Trypanosoma brucei Tb927.11.2650 heat shock protein 84, putative

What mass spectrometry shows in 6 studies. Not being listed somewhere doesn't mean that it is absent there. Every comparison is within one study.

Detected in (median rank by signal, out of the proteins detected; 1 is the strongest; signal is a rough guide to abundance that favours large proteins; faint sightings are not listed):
  bloodstream form — #76 of 3900 (1 study)
  cultured cells — #150 of 3700 (4 studies, 63 to 240)

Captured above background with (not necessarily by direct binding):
  anti-GFP pull-downs from cryomilled Trypanosoma brucei cells; TbVPS23 pull-down vs untagged control pull-down: 8.1× (n=2)